ubr-4, UBR E3 ubiquitin ligase homolog in Caenorhabditis elegans

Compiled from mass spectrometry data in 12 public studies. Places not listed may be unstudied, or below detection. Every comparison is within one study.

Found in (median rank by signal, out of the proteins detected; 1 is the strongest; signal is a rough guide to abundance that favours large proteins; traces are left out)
- young adult — #1500 of 5200 (2 studies, 1200 to 1800)
- embryo — #1100 of 1900 (1 study)
- dauer larva — #1700 of 3100 (1 study)
- larva — #2000 of 3300 (1 study)
- whole animal — #2600 of 5500 (2 studies, 2400 to 2700)
- whole organism — #2800 of 4500 (1 study)

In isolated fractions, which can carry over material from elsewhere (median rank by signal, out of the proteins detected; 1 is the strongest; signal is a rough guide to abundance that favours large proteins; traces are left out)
- whole animal, insoluble fraction — #1000 of 3900 (1 study)

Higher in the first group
- added Sip1 vs no added chaperone — insoluble fraction of lysate from non-synchronized hsp-17 deletion Caenorhabditis elegans heated at 37 °C — 3.2x (n=4)
- day 15 vs day 1 of adulthood, wild type — whole adult C. elegans worms — 2.7x (n=4)

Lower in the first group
- UV-B (60 mJ/cm2, 6 h) vs mock treatment — whole L1 larvae of Caenorhabditis elegans (wild type N2) — 1.6x (n=5)
- day 5 vs day 1 of adulthood, wild type — whole adult C. elegans worms — 2.5x (n=4)
- daf-2(e1370) vs wild type, both at day 15 of adulthood — whole adult C. elegans worms — 6.7x (n=4)

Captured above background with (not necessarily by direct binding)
- mCherry::DRSH-1 pull-down vs wild-type control pull-down — anti-RFP pull-downs from gravid adult Caenorhabditis elegans — 2.5x (n=4)
- Sip1 pull-down vs pre-immune serum control, at 20 °C — antiserum co-immunoprecipitations from lysate of mixed-stage Caenorhabditis elegans worms — 18x (n=3)
- Hsp16.2 pull-down vs pre-immune serum control, at 20 °C — antiserum co-immunoprecipitations from lysate of mixed-stage Caenorhabditis elegans worms — 11x (n=3)